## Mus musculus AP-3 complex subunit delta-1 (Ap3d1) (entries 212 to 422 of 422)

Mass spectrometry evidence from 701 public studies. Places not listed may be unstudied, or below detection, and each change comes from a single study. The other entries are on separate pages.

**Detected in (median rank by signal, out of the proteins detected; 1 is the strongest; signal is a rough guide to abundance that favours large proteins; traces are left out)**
* bone marrow-derived dendritic cells (Mus musculus with Murine coronavirus) [rank 1400 of 2600 (1 study)]
* neuroblastoma tumor [rank 2600 of 8200 (2 studies, 1300 to 3900)]
* 2-cell embryo [rank 1400 of 2200 (1 study)]
* neural stem cells [rank 1800 of 4000 (3 studies, 1600 to 2000)]
* pulmonary artery smooth muscle cells [rank 1400 of 2200 (1 study)]
* bone marrow [rank 2000 of 4400 (4 studies, 1400 to 2500)]
* GT1-7 cells [rank 1800 of 3700 (1 study)]
* small intestine [rank 2300 of 6000 (2 studies, 2100 to 2600)]
* large intestine [rank 2600 of 7300 (1 study)]
* glomerulus [rank 2200 of 5100 (4 studies, 940 to 3100)]
* 1-cell embryo [rank 1500 of 2500 (1 study)]
* cardiac outflow tract [rank 2400 of 6200 (1 study)]
* marginal zone B cells [rank 2200 of 4900 (1 study)]
* splenic marginal zone B cells [rank 2200 of 4900 (1 study)]
* AML12 cells [rank 2000 of 4100 (3 studies, 1300 to 2000)]
* skeletal muscle [rank 2600 of 6500 (3 studies, 2200 to 3200)]
* heart [rank 2100 of 4400 (17 studies, middle half 1400 to 2300)]
* muscle stem cells [rank 2400 of 5900 (2 studies, 1500 to 3400)]
* prostate [rank 1800 of 3100 (2 studies, 1600 to 1900)]
* small cell lung cancer cells [rank 2400 of 5700 (1 study)]
* cerebral microvessels [rank 1500 of 2300 (1 study)]
* spermatogonia [rank 2500 of 5900 (2 studies, 2200 to 2700)]
* kidney tubules [rank 2500 of 6100 (2 studies, 1800 to 3200)]
* blastocyst [rank 2300 of 5100 (2 studies, 1600 to 3000)]
* left atrium [rank 2400 of 5300 (2 studies, 2200 to 2500)]
* lymph node fibroblastic reticular cells [rank 1700 of 2800 (1 study)]
* right atrium [rank 2400 of 5500 (2 studies, 2200 to 2600)]
* oocytes and preimplantation embryos [rank 1700 of 2600 (1 study)]
* CGR8 cells [rank 2500 of 6000 (1 study)]
* primary myoblasts [rank 2300 of 5000 (2 studies, 2300 to 2400)]
* intestine [rank 2600 of 6000 (4 studies, 1100 to 3300)]
* 8-cell embryo [rank 2100 of 3900 (2 studies, 1400 to 2800)]
* oocytes [rank 2000 of 3600 (4 studies, 1400 to 3100)]
* cortical GFP-negative cells [rank 2100 of 3900 (2 studies, 1800 to 2400)]
* brown adipose tissue [rank 2300 of 4700 (8 studies, middle half 1700 to 2900)]
* Pfa1 cells [rank 2200 of 4100 (1 study)]
* immortalized macrophages [rank 2400 of 4900 (1 study)]
* colon (Mus musculus with Citrobacter rodentium) [rank 2300 of 4700 (1 study)]
* naive CD8+ T cells [rank 2300 of 4700 (2 studies, 1600 to 3100)]
* kidney medullary cells [rank 2200 of 4200 (1 study)]
* MEF cells [rank 2400 of 5100 (1 study)]
* tendon [rank 1900 of 3000 (2 studies, 1600 to 2300)]
* hippocampal graft (Homo sapiens with Mus musculus) [rank 3100 of 7600 (1 study)]
* muscle satellite cells [rank 1900 of 2700 (1 study)]
* aorta [rank 2400 of 4400 (3 studies, 2300 to 2700)]
* intestinal organoids [rank 2600 of 5300 (2 studies, 1900 to 3400)]
* 4-cell embryo [rank 2200 of 3600 (2 studies, 1300 to 3100)]
* pelvis [rank 2900 of 6100 (1 study)]
* pre-B cells [rank 2000 of 3100 (1 study)]
* preCFU-E bone marrow progenitors [rank 2500 of 4400 (1 study)]
* gonadal adipose tissue [rank 3000 of 6400 (1 study)]
* BMA3.1A7 cells [rank 2800 of 5500 (1 study)]
* hematopoietic progenitor cells [rank 3100 of 6600 (1 study)]
* forearm bone [rank 3000 of 6400 (1 study)]
* primary hepatocytes [rank 2700 of 4900 (2 studies, 2300 to 3100)]
* intestinal epithelial cells [rank 3300 of 7300 (1 study)]
* hepatoma cells [rank 3600 of 8600 (1 study)]
* astrocytes [rank 3200 of 6800 (2 studies, 2900 to 3500)]
* preMegE bone marrow progenitors [rank 2600 of 4200 (1 study)]
* small intestine epithelium [rank 2600 of 4200 (2 studies, 2100 to 3100)]
* femur [rank 3200 of 6200 (1 study)]
* sperm [rank 2700 of 4600 (2 studies, 2300 to 3100)]
* muscle [rank 2400 of 3500 (1 study)]
* calvaria [rank 2700 of 4600 (1 study)]
* T-cell blasts [rank 2600 of 4100 (1 study)]
* pancreatic epithelial cells [rank 3000 of 5400 (1 study)]
* right ventricle [rank 2900 of 4900 (3 studies, 2300 to 3200)]
* soleus muscle [rank 2900 of 5100 (2 studies, 2500 to 3300)]
* J774A.1 cells [rank 3200 of 5900 (1 study)]
* late 2-cell embryo [rank 3100 of 5200 (2 studies, 3000 to 3100)]
* MII oocytes [rank 3100 of 5200 (3 studies, 1400 to 3300)]
* quadriceps muscle [rank 2900 of 4700 (2 studies, 2500 to 3400)]
* left ventricle [rank 3000 of 4900 (4 studies, 2200 to 3200)]
* pancreatic cancer organoids [rank 3100 of 5100 (1 study)]
* late 1-cell embryo [rank 3400 of 5200 (2 studies, 3300 to 3400)]
* mammary xenograft tumor (Homo sapiens with Mus musculus) [rank 4400 of 8100 (1 study)]

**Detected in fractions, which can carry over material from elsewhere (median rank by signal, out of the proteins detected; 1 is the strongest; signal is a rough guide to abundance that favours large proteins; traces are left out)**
* primary myoblasts, cytoplasm [rank 180 of 3800 (1 study)]
* cerebral cortex, synaptoneurosomes [rank 360 of 5500 (2 studies, 89 to 630)]
* brain, synaptoneurosomes [rank 330 of 4300 (1 study)]
* hippocampus, autophagic vesicles [rank 220 of 1800 (1 study)]
* brain, synaptic vesicles [rank 340 of 3100 (1 study)]
* striatum, synaptosomes [rank 560 of 7800 (1 study)]
* spinal cord, insoluble fraction [rank 430 of 3800 (1 study)]
* cortical neurons, membranes [rank 350 of 2100 (1 study)]
* brain, membranes [rank 500 of 4300 (2 studies, 400 to 610)]
* brain, synaptosomes [rank 350 of 1800 (1 study)]
* cerebral cortex, synaptosomes [rank 720 of 6400 (2 studies, 390 to 1000)]
* hippocampus, FACS-sorted mossy fiber synaptosomes [rank 450 of 2400 (1 study)]
* induced regulatory T cells, cell surface [rank 440 of 2400 (1 study)]
* cortical neuron neurites, neurites [rank 620 of 4500 (1 study)]
* hippocampus, cytosol [rank 830 of 7800 (1 study)]
* bone marrow-derived dendritic cells, phagosomes [rank 460 of 2300 (1 study)]
* cerebral cortex, cytosol [rank 940 of 8200 (1 study)]
* synaptosomes [rank 580 of 3000 (1 study)]
* hippocampus, synaptosomes [rank 790 of 5000 (3 studies, 370 to 1200)]
* liver, extracellular matrix [rank 600 of 2800 (1 study)]
* blood plasma, extracellular vesicles [rank 450 of 1500 (1 study)]
* cortical neuron soma, soma [rank 900 of 5800 (1 study)]
* embryonic fibroblasts, membranes [rank 750 of 3700 (1 study)]
* brain, extracellular vesicles [rank 770 of 2900 (2 studies, 580 to 960)]
* frontal cortex, synaptosomes [rank 800 of 3000 (1 study)]
* liver, cytoplasm [rank 1200 of 6600 (1 study)]
* C2C12 cells, cytoplasm [rank 1300 of 6900 (1 study)]
* brain, mitochondria [rank 900 of 3100 (1 study)]
* bone marrow, cytoplasm [rank 1400 of 7300 (1 study)]
* brain endothelial cells, extracellular vesicles [rank 1300 of 4900 (1 study)]
* MH-S cells, extracellular vesicles [rank 1200 of 4300 (1 study)]
* lung, nuclear extract [rank 1900 of 7400 (1 study)]
* gonadal white adipocytes, culture medium [rank 2000 of 6900 (1 study)]
* brain microvessels, microvascular fragments [rank 2400 of 9100 (1 study)]
* bone marrow, membranes [rank 2500 of 8900 (1 study)]

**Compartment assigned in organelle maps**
* cytosol [RAW264.7 cells]
* cytoplasm [liver]

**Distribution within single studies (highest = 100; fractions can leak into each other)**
* brain 100, liver 47, kidney 47
* cultured microglia 100, BV-2 cells 50, microglia 28
* brain 100, kidney 45, liver 39
* brain 100, lung 43, spleen 38, stomach 35, down to heart 14
* dorsal spinal cord 100, dorsal root ganglion 95, sciatic nerve 38, paw skin 35
* fractions of neural stem cells: cytosol 100, whole 98, nucleus 40
* fractions of 4T1 cells: 2800 g pellet 100, large extracellular vesicles 87, blebbisomes 75, small extracellular vesicles 43, down to motile vesicles 12

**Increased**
* Lactobacillus reuteri lysate vs untreated, day 8 of differentiation [3T3-L1 adipocytes differentiated in culture]: 1.6-fold (n=4)
* high-fat diet vs normal chow diet [aorta arch of adult male Ldlr-/- mice]: 1.5-fold (n=5)
* midostaurin (100 nM, 24 h) vs untreated [subcellular fractions of mouse Ba/F3 cells expressing FLT3-ITD in the juxtamembrane domain]: 1.5-fold (n=3)
* Compound 27 Elovl1 inhibitor (5 days) vs vehicle [cytoplasmic fraction of bone marrow cells from INR leukemic mice co-cultured with bone marrow endothelial cells]: 1.5-fold (n=3)
* Compound 27 Elovl1 inhibitor (7 days) vs vehicle [membrane fraction of bone marrow cells from INR leukemic mice co-cultured with bone marrow endothelial cells]: 2.2-fold (n=3)
* Beng50 vs untreated, wild-type cells [cultured mouse cells with wild-type ZNG1]: 1.6-fold (n=4)
* 8 weeks high-fat diet vs 8 weeks regular chow [epididymal visceral white adipose tissue of mice]: 2.2-fold (n=5)
* 4 weeks high-fat diet then 4 weeks chow vs 8 weeks regular chow [epididymal visceral white adipose tissue of mice]: 2.7-fold (n=5)
* cardiac-specific Cox10 knockout vs wild type [heart of young mice]: 1.3-fold (n=5)
* day 4 neutrophils vs day 0 progenitors, control cells [neutrophils differentiated from mouse Hoxb8 cells for 4 days vs mouse Hoxb8 cell-derived progenitors, before differentiation]: 2.1-fold (n=3)
* unilateral ureteral obstruction vs sham operation [kidney of adult mice]: 2-fold (n=5)
* ethanol vs untreated, in wild-type cells [mouse kidney medullary (KM) cells]: 2.2-fold (n=3)
* 4F mini-oocytes (day 21) vs in vivo fully grown oocytes [oocyte-like cells (mini-oocytes) induced in culture from mouse embryonic stem cells vs fully grown oocytes collected from ovaries of mice]: 1.5-fold (n=3)
* 8F mini-oocytes (day 21) vs in vivo fully grown oocytes [oocyte-like cells (mini-oocytes) induced in culture from mouse embryonic stem cells vs fully grown oocytes collected from ovaries of mice]: 1.7-fold (n=3)
* postnatal day 5 vs day 2 [oocytes isolated from mouse ovaries]: 1.6-fold (n=6)
* Maea conditional knockout (Vav1-Cre) vs wild type [sorted blood reticulocytes of mice]: 1.4-fold (n=2)

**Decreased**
* anti-IgM + anti-CD40 + IL-4 (40 h) vs naive [B cells purified from lymph nodes of adult C57BL/6 mice]: 1.5-fold (n=3)
* anti-IgM + IL-4 (40 h) vs naive [B cells purified from lymph nodes of adult C57BL/6 mice]: 1.6-fold (n=3)
* wild-type C. rodentium-attached cells (6 dpi) vs uninfected [EpCAM+ colonic epithelial cells sorted from distal colon of C57BL/6 mice]: 1.7-fold (n=3)
* CRM12 C. rodentium-attached cells (6 dpi) vs uninfected [EpCAM+ colonic epithelial cells sorted from distal colon of C57BL/6 mice]: 1.6-fold (n=3)
* Apc/Smad4 intestinal cancer cachexia vs wild-type littermates, females [liver of C57BL/6N-background mice]: 1.3-fold (n=2)
* day 21 vs day 7 of osteogenic differentiation [matrix vesicles isolated from extracellular matrix of MC3T3-E1 mouse osteoblast cultures]: 1.3-fold (n=3)
* valinomycin vs vehicle [mouse NIH-3T3 fibroblasts]: 2.7-fold (n=3)
* postnatal day 15 vs day 10 [oocytes isolated from mouse ovaries]: 1.7-fold (n=6)
* Mfn2 knockout vs control, at 8 weeks [YFP-high sorted Purkinje neurons of mice]: 1.6-fold (n=3)

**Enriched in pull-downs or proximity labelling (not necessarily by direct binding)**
* anti-RBM5 rabbit antibody pull-down vs no-antibody control, wild type [brain tissue of wild-type and R6/2 Huntington's disease model mice, co-immunoprecipitation]: 2.6-fold (n=4)
* anti-RBM5 mouse antibody pull-down vs no-antibody control, R6/2 model [brain tissue of wild-type and R6/2 Huntington's disease model mice, co-immunoprecipitation]: 3.6-fold (n=4)
* TurboID-expressing cells vs untransduced cells, both with biotin and PBS [streptavidin pull-downs of biotinylated proteins from BV-2 mouse microglia expressing TurboID alone vs streptavidin pull-downs of biotinylated proteins from untransduced BV-2 mouse microglia]: quantified only in TurboID PBS (n=3)
* AP-2 alpha immunoprecipitation vs control IgG immunoprecipitation [anti-AP-2 alpha and control IgG immunoprecipitates from cerebellum of 8-week-old wild-type mice]: quantified only in AP-2 alpha IP (n=4)
* BirA*-Roquin-1 pull-down vs BirA* alone [streptavidin pull-downs of BirA*-fusion proximity labeling in mouse embryonic fibroblasts (MEFs)]: 3.2-fold (n=4)
* RACK2 pull-down vs beads without RACK2, both with 10 uM KIKIC peptide [pull-downs with avidin beads from mouse liver lysate]: 2.7-fold (n=2)
* Advillin-Cre TurboID vs Cre-negative control, both given biotin water [streptavidin pull-downs from plantar paw skin of adult mice fed biotin water]: 2.4-fold (n=9)
* wild-type Cplx4 peptide pull-down vs SNARE-binding-deficient mutant Cplx4 peptide pull-down [Cplx4 peptide affinity purifications from detergent extracts of adult mouse retina]: 3.4-fold (n=6, technical repeats)
* APEX2 labeling vs APEX2-negative control [streptavidin pull-downs from striatum of adult mice with APEX2 expressed in dopaminergic neurons]: 7.2-fold (n=4)

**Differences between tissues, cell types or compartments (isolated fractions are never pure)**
* MoVes vs small EVs [extracellular vesicles from mouse 4T1 breast cancer cells]: 2.7-fold lower (n=3)
* MoVes vs large EVs [extracellular vesicles from mouse 4T1 breast cancer cells]: 6.9-fold lower (n=3)
* brain capillary fraction vs whole brain lysate [Mus musculus]: 1.9-fold lower (n=4)
* isolated brain endothelial cells vs full brain tissue [Mus musculus]: 3.3-fold lower (n=4)
* GFP-positive interneurons vs GFP-negative cells, both sham [Mus musculus]: 1.5-fold lower (n=6)
* kidney vs brain [Mus musculus]: 2.1-fold lower (n=2)
* kidney vs brain [Mus musculus]: 2.3-fold lower (n=2)
* left atrium vs left ventricle [heart tissue of mice]: 1.9-fold higher (n=3)
* liver vs brain [Mus musculus]: 2.1-fold lower (n=2)
* liver vs brain [Mus musculus]: 2.6-fold lower (n=2)
* nucleus vs whole cell input [mouse neural stem cells]: 2.3-fold lower (n=4)
* nucleus vs cytosol [mouse neural stem cells]: 2.5-fold lower (n=4)

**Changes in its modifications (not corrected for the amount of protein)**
* S632 phosphorylation (O54774): 32 °C vs 37 °C, both in 350 mOsm/l medium [quiescent primary lung fibroblasts from mice, grown to confluence in culture]: 1.8-fold higher (n=2)
* S685 phosphorylation (O54774): high KCl (56 mM, 5 min) vs low KCl (5.6 mM, 5 min) [cultured hippocampal neurons from mouse embryos (DIV21)]: 2.3-fold lower (n=4)
* S685 phosphorylation (O54774): norepinephrine (30 min) vs untreated [isolated pancreatic islets of mice]: 1.5-fold higher (n=3)
* S688 phosphorylation (O54774): high KCl (56 mM, 5 min) vs low KCl (5.6 mM, 5 min) [cultured hippocampal neurons from mouse embryos (DIV21)]: 2.1-fold lower (n=4)
* S754 phosphorylation (O54774): insulin (100 nM, 10 min) vs no insulin, in control cells [mouse 3T3-L1 adipocytes differentiated in culture]: 2.3-fold higher (n=6)
* S754 phosphorylation (O54774): chronic insulin vs untreated, both insulin-stimulated [mouse 3T3-L1 adipocytes differentiated in culture]: 2.8-fold lower (n=4)
* S754 phosphorylation (O54774): Ybx1 shRNA knockdown vs non-targeting shRNA [mouse Ba/F3 pro-B cells expressing JAK2 V617F]: 2.3-fold higher (n=4)
* S754 phosphorylation (O54774): low dose SKF vs vehicle [striatum of mice]: 5.5-fold lower (n=4)
* S754 and/or S755 and/or T758 phosphorylation (O54774): 4OHT induction of cRAF-ErT2 (2 h) vs non-induced, both with DMSO [Erk1-knockout, Erk2-null mouse embryonic stem cells expressing analogue-sensitive Erk2 Q103A and inducible cRAF-ErT2]: 9.2-fold higher (n=3)
* S754 and/or S755 and/or T758 phosphorylation (O54774): 1-NM-PP1 vs DMSO pretreatment, both with 4OHT induction [Erk1-knockout, Erk2-null mouse embryonic stem cells expressing analogue-sensitive Erk2 Q103A and inducible cRAF-ErT2]: 13-fold lower (n=3)
* S755 phosphorylation (O54774): insulin stimulation vs no insulin, both untreated [3T3-L1 adipocytes differentiated in culture from fibroblasts]: 4.3-fold higher (n=4)
* S755 phosphorylation (O54774): insulin (100 nM, 10 min) vs no insulin, in control cells [mouse 3T3-L1 adipocytes differentiated in culture]: 2.9-fold higher (n=6)
* S755 phosphorylation (O54774): insulin (100 nM, 10 min) vs no insulin, in MPQ-treated cells [mouse 3T3-L1 adipocytes differentiated in culture]: 2-fold higher (n=4)
* S755 phosphorylation (O54774): chronic insulin vs untreated, both insulin-stimulated [mouse 3T3-L1 adipocytes differentiated in culture]: 3.4-fold lower (n=4)
* S755 phosphorylation (O54774): TNF vs untreated, both insulin-stimulated [mouse 3T3-L1 adipocytes differentiated in culture]: 2-fold lower (n=4)
* S755 phosphorylation (O54774): quizartinib (1.5 h) vs untreated [mouse Ba/F3 cells expressing FLT3-ITD with the insertion in the juxtamembrane domain]: 4.2-fold lower (n=4)
* S755 phosphorylation (O54774): quizartinib (24 h) vs untreated [mouse Ba/F3 cells expressing FLT3-ITD with the insertion in the juxtamembrane domain]: 1.7-fold lower (n=4)
* S760 phosphorylation (O54774): insulin (100 nM, 10 min) vs no insulin, in control cells [mouse 3T3-L1 adipocytes differentiated in culture]: 1.7-fold lower (n=6)
* S760 phosphorylation (O54774): insulin (100 nM, 10 min) vs no insulin, in dexamethasone-treated cells [mouse 3T3-L1 adipocytes differentiated in culture]: 1.6-fold lower (n=4)
* S760 phosphorylation (O54774): insulin (100 nM, 10 min) vs no insulin, in MPQ-treated cells [mouse 3T3-L1 adipocytes differentiated in culture]: 2-fold lower (n=4)
* S760 phosphorylation (O54774): dexamethasone vs untreated, both insulin-stimulated [mouse 3T3-L1 adipocytes differentiated in culture]: 2.1-fold lower (n=4)
* S760 phosphorylation (O54774): dexamethasone vs untreated, both unstimulated [mouse 3T3-L1 adipocytes differentiated in culture]: 2.3-fold lower (n=4)
* S784 phosphorylation (O54774): dexamethasone vs untreated, both insulin-stimulated [mouse 3T3-L1 adipocytes differentiated in culture]: 1.9-fold lower (n=4)
* S784 phosphorylation (O54774): dexamethasone vs untreated, both unstimulated [mouse 3T3-L1 adipocytes differentiated in culture]: 2.1-fold lower (n=4)
* S784 phosphorylation (O54774): JAK2 V617F vs wild-type JAK2, both untreated [mouse Ba/F3 pro-B cells expressing JAK2]: 1.6-fold higher (n=4)
* S784 phosphorylation (O54774): EPO vs untreated, wild-type JAK2 [mouse Ba/F3 pro-B cells expressing JAK2]: 1.5-fold lower (n=4)
* S784 phosphorylation (O54774): ruxolitinib and EPO vs EPO alone, wild-type JAK2 [mouse Ba/F3 pro-B cells expressing JAK2]: 1.7-fold higher (n=4)
* S784 phosphorylation (O54774): Dp1Tyb (three Dyrk1a copies) vs Dp1Tyb with Dyrk1a reduced to two copies [embryonic hearts of E13.5 mice]: 1.4-fold higher (n=5)
* S784 phosphorylation (O54774): 32 °C vs 37 °C, both in 350 mOsm/l medium [quiescent primary lung fibroblasts from mice, grown to confluence in culture]: 1.7-fold higher (n=2)
* S825 phosphorylation (O54774): insulin stimulation vs no insulin, both untreated [3T3-L1 adipocytes differentiated in culture from fibroblasts]: 4.1-fold higher (n=4)
* S825 phosphorylation (O54774): insulin (100 nM, 10 min) vs no insulin, in control cells [mouse 3T3-L1 adipocytes differentiated in culture]: 3-fold higher (n=6)
* S825 phosphorylation (O54774): dexamethasone vs untreated, both insulin-stimulated [mouse 3T3-L1 adipocytes differentiated in culture]: 4.1-fold lower (n=4)
* S825 phosphorylation (O54774): 72 h of epiblast-like cell induction vs untreated [mouse embryonic stem cells (E14TG2a) differentiated towards epiblast-like cells]: 2.8-fold lower (n=4)
* S825 phosphorylation (O54774): day 3 vs day 1 after plating, wild-type Erk1 [mouse NIH3T3 cell clones stably expressing human Erk1]: 4.2-fold lower (n=3)
* S9 phosphorylation (O54774): full-length Fgfr2 overexpression vs GFP [mouse NMuMG mammary epithelial cells stably expressing the indicated construct]: 1.9-fold higher (n=4)
* S9 phosphorylation (O54774): Fgfr2 lacking exon 18 overexpression vs GFP [mouse NMuMG mammary epithelial cells stably expressing the indicated construct]: 3-fold higher (n=4)
* S9 phosphorylation (O54774): Fgfr2 lacking exon 18 vs full-length Fgfr2 [mouse NMuMG mammary epithelial cells stably expressing the indicated construct]: 1.5-fold higher (n=4)
* S9 phosphorylation (O54774): Fgfr2 lacking exon 18 fused to Bicc1 vs full-length Fgfr2 fused to Bicc1 [mouse NMuMG mammary epithelial cells stably expressing the indicated construct]: 1.7-fold higher (n=3)
* T758 phosphorylation (O54774): insulin (100 nM, 10 min) vs no insulin, in control cells [mouse 3T3-L1 adipocytes differentiated in culture]: 2.7-fold higher (n=6)
* T758 phosphorylation (O54774): insulin (100 nM, 10 min) vs no insulin, in MPQ-treated cells [mouse 3T3-L1 adipocytes differentiated in culture]: 2.1-fold higher (n=4)
* T758 phosphorylation (O54774): chronic insulin vs untreated, both insulin-stimulated [mouse 3T3-L1 adipocytes differentiated in culture]: 3.4-fold lower (n=4)
* T758 phosphorylation (O54774): TNF vs untreated, both insulin-stimulated [mouse 3T3-L1 adipocytes differentiated in culture]: 1.9-fold lower (n=4)
* T758 phosphorylation (O54774): Ybx1 shRNA knockdown vs non-targeting shRNA [mouse Ba/F3 pro-B cells expressing JAK2 V617F]: 2.3-fold lower (n=4)
* T758 phosphorylation (O54774): low dose SKF vs vehicle [striatum of mice]: 18-fold lower (n=4)
* T758 phosphorylation (O54774): high dose SKF vs low dose SKF [striatum of mice]: 26-fold higher (n=4)